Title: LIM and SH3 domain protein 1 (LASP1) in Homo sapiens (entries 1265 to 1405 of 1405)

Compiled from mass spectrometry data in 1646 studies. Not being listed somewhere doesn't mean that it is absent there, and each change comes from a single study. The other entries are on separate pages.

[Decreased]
KSFM vs MEM culture medium in RWPE-1 cells [human RWPE-1 benign prostate epithelial cells]: 1.7-fold (n=3)
2 days after wounding vs 1 day after wounding [full-thickness skin biopsies from leg wounds of healthy older adults]: 1.5-fold (n=14)
7 days after wounding vs 1 day after wounding [full-thickness skin biopsies from leg wounds of healthy older adults]: 1.6-fold (n=14)
oxaliplatin vs untreated, both with scramble siRNA [human SW620 colorectal cancer cells]: 5.8-fold (n=3)
oxaliplatin vs untreated, both with OGT knockdown [human SW620 colorectal cancer cells]: 3.3-fold (n=3)
chronic vs acute stimulation at day 6 [in vitro stimulated primary human T cells]: 1.6-fold (n=3)
FGF7 for 72 h vs untreated, wild type [human T47D breast cancer cells]: 1.5-fold (n=3)
MVA infection (12 h) vs mock-infected (12 h) [PMA-differentiated human THP-1 macrophages]: 1.3-fold (n=2)
DYRK1A shRNA vs scramble control, both with doxycycline for 72 h [human U251 glioblastoma cells carrying doxycycline-inducible shRNA]: 1.7-fold (n=3)
CPSF6 knockdown vs non-silencing control, both at 39 °C [human U-2 OS osteosarcoma cells]: 1.5-fold (n=4)
TA shRNA knockdown vs no knockdown, both with doxycycline for 9 days [human WaGa Merkel cell carcinoma cells]: quantified only in control (n=3)
etoposide-resistant WERI-ETOR vs parental WERI-RB1 [human WERI-RB1 retinoblastoma cells]: 1.8-fold (n=5)

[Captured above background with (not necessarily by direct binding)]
CAR-BirA BioID vs control construct [streptavidin pull-downs from human 16HBE bronchial epithelial cells]: 18-fold (n=4)
anti-PP4C vs IgG, control shRNA [immunoprecipitates from human 59M ovarian cancer cells]: 3.2-fold (n=3)
PLIN1-APEX2 labeling vs negative control without H2O2, both with forskolin [neutravidin pull-downs of biotinylated proteins from human adipocytes differentiated in culture from adipose-derived progenitor cells]: quantified only in PLIN1 Fsk (n=3)
anti-FLAG (FLAG-TCF7L1) pull-down vs IgG control [chromatin immunoprecipitates from doxycycline-induced human H9-TCF7L1 embryonic stem cells]: quantified only in FLAG-TCF7L1 (n=3)
RBM42-APEX2 pull-down vs parental control without APEX2, untreated [streptavidin pull-downs of biotinylated nuclear proteins from human HCT116 cells]: 5-fold (n=3)
RBM42-APEX2 pull-down vs parental control without APEX2, both etoposide-treated [streptavidin pull-downs of biotinylated nuclear proteins from human HCT116 cells]: 6.2-fold (n=3)
RPN11-tag pull-down vs untagged wild-type control, both crosslinked [streptavidin pull-downs from human HCT116 cells]: 3.4-fold (n=2)
APEX2-CFTR WT pull-down vs non-transfected cells [streptavidin pull-downs of biotinylated proteins from human HEK293 cells]: quantified only in APEX2-CFTR WT (n=3)
1 uM Rabazi probe vs 1 uM rabeprazole without azide [probe-labelling pull-downs from human HEK293 MSR cells]: 2.2-fold (n=3)
10 uM Rabazi probe vs 10 uM rabeprazole without azide [probe-labelling pull-downs from human HEK293 MSR cells]: 7.7-fold (n=3)
APEX2-SEC12 vs APEX2 alone, in parental cells [human 293T cells expressing APEX2 alone or APEX2-tagged ER exit site components]: quantified only in PAR SEC12 (n=4)
APEX2-SEC13 vs APEX2 alone, in parental cells [human 293T cells expressing APEX2 alone or APEX2-tagged ER exit site components]: quantified only in PAR SEC13 (n=4)
APEX2-SEC23B vs APEX2 alone, in parental cells [human 293T cells expressing APEX2 alone or APEX2-tagged ER exit site components]: quantified only in PAR SEC23B (n=4)
APEX2-SEC24A vs APEX2 alone, in parental cells [human 293T cells expressing APEX2 alone or APEX2-tagged ER exit site components]: quantified only in PAR SEC24A (n=4); this study has 8 more such comparisons
PSMA4-BirA* pull-down vs BirA* alone [streptavidin pull-downs from human HEK293T (Flp-In T-REx 293) cells with tetracycline-induced expression of the biotin ligase BirA*, grown with biotin]: 2.6-fold (n=4)
wild-type TTP-APEX2 pull-down vs GFP-APEX2 control [streptavidin pull-downs of APEX2-labelled proteins from doxycycline-induced human HEK293T cells expressing APEX2 fusion constructs]: 2.1-fold (n=3)
Flag-p62 pull-down vs empty vector pull-down [anti-Flag pull-downs from human HEK293T cells]: quantified only in Flag-p62 (n=3)
p53 pull-down vs IgG control, in starvation medium [anti-p53 (DO1) RIME pull-downs from nuclei of human HepG2 cells]: 3.2-fold (n=3)
HBc-HA pull-down vs empty vector control pull-down [anti-HA pull-downs from human HepG2-NTCP cells transfected with empty vector or HA-tagged hepatitis B virus core protein]: quantified only in HBc-HA (n=3)
Kv1.3-TurboID fusion pull-down vs non-TurboID control pull-down [streptavidin pull-downs of biotinylated proteins from human Jurkat T cells]: quantified only in Kv1.3-TurboID (n=3)
APEX2-CCNF biotinylation with biotin-phenol vs without biotin-phenol [streptavidin pull-downs from human SH-SY5Y cells stably expressing myc-APEX2-CCNF]: quantified only in with biotin-phenol (n=3)
YFP-PML pull-down vs wild-type control pull-down, both untreated [anti-GFP nanobody pull-downs from nuclear extracts of human U2OS cells]: 2.2-fold (n=4)
FRS2-APEX2 pull-down vs FRS2-mNeonGreen no-APEX control, in serum-free medium [streptavidin pull-downs of biotin-phenol-labeled proteins from human UW228 medulloblastoma cells expressing FRS2 fusions]: 7.7-fold (n=3)

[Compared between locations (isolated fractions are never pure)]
late vs early endosomes, infected without amphotericin B [Homo sapiens A549 cells]: 2.1-fold lower (n=3)
anion exchange early peak vs protein extract [guanidine-HCl extracts of thoracic aortic aneurysm tissue from patients]: 4.8-fold higher (n=3)
anion exchange late peak vs early peak [guanidine-HCl extracts of thoracic aortic aneurysm tissue from patients]: 2.8-fold lower (n=3)
heparin cation exchange peak vs protein extract [guanidine-HCl extracts of thoracic aortic aneurysm tissue from patients]: 2.8-fold lower (n=4)
immune-enriched vs tumor-enriched cellular neighborhood [archival FFPE triple-negative breast cancer tissue, laser-microdissected cellular neighborhoods]: 2.4-fold higher (n=4)
nucleus vs cytosol, resting cells [Homo sapiens CD4+ T cells]: 3.8-fold lower (n=3)
membrane/organelle fraction vs cytosol, resting cells [Homo sapiens CD4+ T cells]: 3.5-fold lower (n=3)
CD8+ T cells vs B cells [Homo sapiens]: 1.6-fold higher (n=4)
isolated cerebral vessels vs bulk cortical tissue [cortical brain tissue of healthy adult humans]: 3.6-fold lower (n=4)
nucleus vs cytoplasm in mock-infected cells [Homo sapiens cultured cells]: 9.2-fold lower (n=4)
fibroblastic foci vs IPF alveoli [laser-capture microdissected formalin-fixed lung tissue from humans]: 1.6-fold higher (n=12)
fibroblasts vs iPSCs [Homo sapiens]: 2.2-fold higher (n=3)
foreskin fibroblasts vs H9 embryonic stem cells [Homo sapiens]: 2.3-fold higher (n=3)
foreskin fibroblasts vs HS980 embryonic stem cells [Homo sapiens]: 1.8-fold higher (n=3)
nuclear vs cytoplasmic fraction, mock-infected [Homo sapiens foreskin fibroblasts]: 9.9-fold lower (n=3)
nuclear fraction vs cytoplasmic fraction [Homo sapiens HEK293F cells]: 1.6-fold higher (n=4)
hepatic stellate cells vs hepatocytes [Homo sapiens]: 2.5-fold higher (n=3)
HT-29 cells vs iPSCs [Homo sapiens]: 2.2-fold higher (n=3)
Huh-7 Lunet hepatoma cells vs HEK293 cells [Homo sapiens]: 3.7-fold higher (n=4)
HUVECs vs iPSCs [Homo sapiens]: 7.4-fold higher (n=3)
hiPS cells vs HEK293 cells, both carrying inducible KRAB-dCas9 [Homo sapiens]: 4.2-fold higher (n=3)
neurites vs somata, wild-type ZNF804A [Homo sapiens iPSC-derived cortical neurons]: 1.8-fold higher (n=5)
100,000 g pellet vs 10,000 g pellet [extracellular vesicles from conditioned medium of human Jurkat cells]: 1.7-fold lower (n=3)
KURAMOCHI vs OVSAHO cells [Homo sapiens]: 2.2-fold higher (n=6)
KURAMOCHI vs NIHOVCAR3 cells [Homo sapiens]: 1.9-fold higher (n=6)
KURAMOCHI vs CAOV3 cells [Homo sapiens]: 2-fold higher (n=6)
low-density vs normal-density neutrophils, both from G-CSF-treated donors [Homo sapiens]: 1.8-fold lower (n=6)
MCF-7 vs HEK293 cells [Homo sapiens]: 2.5-fold higher (n=3)
monocytes vs CD8+ T cells [Homo sapiens]: 1.9-fold lower (n=4)
nucleus vs whole cell input [human neural stem cells]: 2.5-fold lower (n=4)
nucleus vs cytosol [human neural stem cells]: 3.1-fold lower (n=4)
stroma vs tumor epithelium [Homo sapiens]: 2.2-fold higher (n=15)
SCC-25 cells vs HSC-6 cells [Homo sapiens]: 4-fold lower (n=3)
small extracellular vesicles vs cell lysate [human SW480 colorectal cancer cells]: 2.6-fold higher (n=3)
large extracellular vesicles vs cell lysate [human SW480 colorectal cancer cells]: 3-fold higher (n=3)
small extracellular vesicles vs cell lysate [human SW620 colorectal cancer cells]: 6.1-fold higher (n=3)
large extracellular vesicles vs cell lysate [human SW620 colorectal cancer cells]: 6.4-fold higher (n=3)
small membrane-bound remnants vs cell lysate [human SW620 colorectal cancer cells]: 2.8-fold higher (n=3)
fibroblast-like synoviocytes vs mesenchymal stromal cells [Homo sapiens]: 2.1-fold lower (n=5)
extruded nanovesicles vs whole cell lysate [Homo sapiens trophectoderm stem cells]: 6.3-fold lower (n=5)
white matter vs cortex in control brain [laser-microdissected formalin-fixed post-mortem human brain tissue]: 2-fold lower (n=3)

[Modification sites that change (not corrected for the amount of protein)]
K205 acetylation (Q14847): HDAC3 knockout with catalytically inactive HDAC3 vs wild type [human HAP1 cells]: 1.5-fold higher (n=3)
K205 acetylation (Q14847): KANSL2 knockout vs wild type [human JJN3 multiple myeloma cells]: 1.7-fold higher (n=4)
S134 phosphorylation (Q14847): differentiated adipocytes (solvent) vs preadipocytes [differentiated human SGBS adipocytes at day 12 vs human SGBS preadipocytes]: 3.8-fold lower (n=4)
S146 phosphorylation (Q14847): SARS-CoV-2 infection (24 h) vs mock [human A549-ACE2 cells]: 2.6-fold higher (n=3)
S146 phosphorylation (Q14847): prostaglandin E2 vs untreated [human primary CD8+ T cells]: 3.5-fold higher (n=5)
S146 phosphorylation (Q14847): VEGFA (15 min) vs untreated [human coronary artery endothelial cells in culture]: quantified only in VEGFA 15 min (n=4)
S146 phosphorylation (Q14847): 10% serum (10 min) vs untreated [human DLD-1 cells]: 1.8-fold higher (n=4)
S146 phosphorylation (Q14847): 10% serum (10 min) vs untreated [human HaCaT cells]: 2.1-fold higher (n=4)
S146 phosphorylation (Q14847): Salmonella infection (30 min) vs uninfected [human HCT116 cells]: 2-fold higher (n=3)
S146 phosphorylation (Q14847): advanced heart failure vs non-failing control [left ventricle myocardium of adult humans]: 1.6-fold higher (n=8)
S146 phosphorylation (Q14847): monkeypox virus infection (12 h) vs mock [human foreskin fibroblast HFF-1 cells]: 1.9-fold higher (n=5)
S146 phosphorylation (Q14847): activation for 18 h vs unstimulated [human Jurkat T cells]: 2.5-fold higher (n=3)
S146 phosphorylation (Q14847): 10% serum (10 min) vs untreated [human MIA PaCa-2 cells]: 2.4-fold higher (n=4)
S146 phosphorylation (Q14847): kinase-dead DYRK1A(K188R)-SFB vs wild-type DYRK1A-SFB overexpression [human RPE-1 retinal pigment epithelial cells]: 1.6-fold higher (n=4)
S146 phosphorylation (Q14847): differentiated adipocytes (solvent) vs preadipocytes [differentiated human SGBS adipocytes at day 12 vs human SGBS preadipocytes]: 2.8-fold lower (n=4)
S146 phosphorylation (Q14847): SCF (30 min) vs untreated [human skin-derived mast cells cultured from skin]: 2.2-fold lower (n=3)
S146 phosphorylation (Q14847): SCF (30 min) vs untreated [human skin-derived mast cells cultured from foreskin tissue]: 2.2-fold lower (n=3)
S146 phosphorylation (Q14847): 4 days vs 0 min of differentiation [human pluripotent stem cells differentiating into cerebral organoids]: 1.4-fold higher (n=4)
S146 phosphorylation (Q14847): 8 days vs 0 min of differentiation [human pluripotent stem cells differentiating into cerebral organoids]: 1.3-fold higher (n=4)
S151 phosphorylation (Q14847): DYRK1A(WT)-SFB overexpression vs parental [human RPE-1 retinal pigment epithelial cells]: 1.7-fold lower (n=4)
S151 phosphorylation (Q14847): kinase-dead DYRK1A(K188R)-SFB vs wild-type DYRK1A-SFB overexpression [human RPE-1 retinal pigment epithelial cells]: 2-fold higher (n=4)
S167 phosphorylation (Q14847): 10% serum (10 min) vs untreated [human ML-1 cells]: 23-fold higher (n=4)
S182 phosphorylation (Q14847): 10% serum (10 min) vs untreated [human cardiac myocytes (HCM) in culture]: 2.5-fold higher (n=4)
S182 phosphorylation (Q14847): 10% serum (10 min) vs untreated [human DLD-1 cells]: 1.6-fold higher (n=4)
S182 phosphorylation (Q14847): 10% serum (10 min) vs untreated [human HaCaT cells]: 2-fold higher (n=4)
S182 phosphorylation (Q14847): 10% serum (10 min) vs untreated [human ML-1 cells]: 3.3-fold higher (n=4)
S194 phosphorylation (Q14847): cisplatin for 24 h vs untreated, V5-CT45 cells [human OVCAR5 ovarian cancer cells]: 2-fold lower (n=4)
S61 phosphorylation (Q14847): 10% serum (10 min) vs untreated [human HaCaT cells]: 3-fold higher (n=4)
S61 phosphorylation (Q14847): 10% serum (10 min) vs untreated [human MIA PaCa-2 cells]: 3.6-fold higher (n=4)
S61 phosphorylation (Q14847): 10% serum (10 min) vs untreated [human ML-1 cells]: 1.8-fold higher (n=4)
S99 phosphorylation (Q14847): 10% serum (10 min) vs untreated [human BT-474 cells]: 1.7-fold lower (n=4)
S99 phosphorylation (Q14847): 10% serum (10 min) vs untreated [human cardiac myocytes (HCM) in culture]: 1.5-fold lower (n=4)
S99 phosphorylation (Q14847): 10% serum (10 min) vs untreated [human DLD-1 cells]: 1.6-fold lower (n=4)
T104 phosphorylation (Q14847): HBSS starvation (1 h) vs fed DMEM [human A549 cells]: 1.6-fold lower (n=6)
T104 phosphorylation (Q14847): CRP-XL (10 µg/ml, 5 min) vs resting [washed blood platelets from healthy adult volunteers]: 5.6-fold lower (n=5)
T104 phosphorylation (Q14847): 10% serum (10 min) vs untreated [human cardiac myocytes (HCM) in culture]: 3.4-fold lower (n=4)
T104 phosphorylation (Q14847): MRTX1257 (24 h) vs DMSO [human NCI-H358 lung cancer cells]: 1.5-fold higher (n=4)
T104 phosphorylation (Q14847): MRTX1257 (72 h) vs DMSO [human NCI-H358 lung cancer cells]: 1.4-fold higher (n=4)
T104 phosphorylation (Q14847): Salmonella infection (30 min) vs uninfected [human HCT116 cells]: 3.3-fold lower (n=3)
T104 phosphorylation (Q14847): Salmonella infection (2 h) vs uninfected [human HCT116 cells]: 2.4-fold lower (n=3)
T104 phosphorylation (Q14847): activation for 15 min vs unstimulated [human Jurkat T cells]: 1.5-fold lower (n=3)
T104 phosphorylation (Q14847): cisplatin for 24 h vs untreated, V5-CT45 cells [human OVCAR5 ovarian cancer cells]: 2-fold higher (n=4)
T104 phosphorylation (Q14847): okadaic acid vs untreated [human retinal pigment epithelial cells]: 2.3-fold higher (n=3)
T104 phosphorylation (Q14847): DYRK1B-SFB overexpression (doxycycline, 36 h) vs DYRK1B control line [human RPE1 epithelial cells]: 1.7-fold lower (n=2)
T104 phosphorylation (Q14847): DYRK1A(WT)-SFB overexpression vs parental [human RPE-1 retinal pigment epithelial cells]: 1.7-fold lower (n=4)
T104 phosphorylation (Q14847): kinase-dead DYRK1A(K188R)-SFB vs wild-type DYRK1A-SFB overexpression [human RPE-1 retinal pigment epithelial cells]: 1.6-fold higher (n=4)
T104 phosphorylation (Q14847): 2 µM rosiglitazone vs solvent control [differentiated human SGBS adipocytes at day 12]: 2.2-fold higher (n=4)
T104 phosphorylation (Q14847): differentiated adipocytes (solvent) vs preadipocytes [differentiated human SGBS adipocytes at day 12 vs human SGBS preadipocytes]: 2.4-fold lower (n=4)
T104 phosphorylation (Q14847): SCF (8 min) vs untreated [human skin-derived mast cells cultured from skin]: 4.4-fold lower (n=3)
T104 phosphorylation (Q14847): 4 days vs 0 min of differentiation [human pluripotent stem cells differentiating into cerebral organoids]: 1.6-fold lower (n=4)
T104 phosphorylation (Q14847): 8 days vs 0 min of differentiation [human pluripotent stem cells differentiating into cerebral organoids]: 1.4-fold lower (n=4)
T104 phosphorylation (Q14847): LB-100 (4 µM, 12 h) vs untreated [human SW-480 colorectal adenocarcinoma cells]: 2.9-fold higher (n=4)
T104 phosphorylation (Q14847): 10 µM ALGERNON (72 h) vs untreated [human U251 glioblastoma cells]: 1.7-fold higher (n=4)
T104 phosphorylation (Q14847): ionizing irradiation vs untreated, urea lysis [human U2OS osteosarcoma cells]: 2.2-fold lower (n=3)
T63 phosphorylation (Q14847): 30 min anti-IgM stimulation vs unstimulated, both with DMSO solvent [human BL-2 Burkitt lymphoma cells]: 1.4-fold higher (n=2)
T68 phosphorylation (Q14847): HBSS starvation (1 h) vs fed DMEM [human A549 cells]: 2.1-fold lower (n=6)
T68 phosphorylation (Q14847): 30 min anti-IgM stimulation vs unstimulated, both with DMSO solvent [human BL-2 Burkitt lymphoma cells]: 1.6-fold lower (n=2)
T68 phosphorylation (Q14847): 10% serum (10 min) vs untreated [human cardiac myocytes (HCM) in culture]: 1.8-fold lower (n=4)
T68 phosphorylation (Q14847): vvDD-IL2 vaccinia virus infection vs mock [human PANC-1 pancreatic carcinoma cells]: 1.6-fold lower (n=4)
T68 phosphorylation (Q14847): okadaic acid vs untreated [human retinal pigment epithelial cells]: 1.8-fold higher (n=3)
T68 phosphorylation (Q14847): DYRK1B-SFB overexpression (doxycycline, 36 h) vs DYRK1B control line [human RPE1 epithelial cells]: 2.9-fold higher (n=2)
T68 phosphorylation (Q14847): LB-100 (4 µM, 12 h) vs untreated [human SW-480 colorectal adenocarcinoma cells]: 4.1-fold higher (n=4)
T68 phosphorylation (Q14847): 10 µM ALGERNON (72 h) vs untreated [human U251 glioblastoma cells]: 1.9-fold higher (n=4)
Y171 phosphorylation (Q14847): regorafenib, selumetinib, vemurafenib and GDC-0994 combination vs vehicle [human SW620 colorectal carcinoma cells]: 1.8-fold lower (n=2)
Y186 phosphorylation (Q14847): 10% serum (10 min) vs untreated [human BT-474 cells]: 38-fold lower (n=4)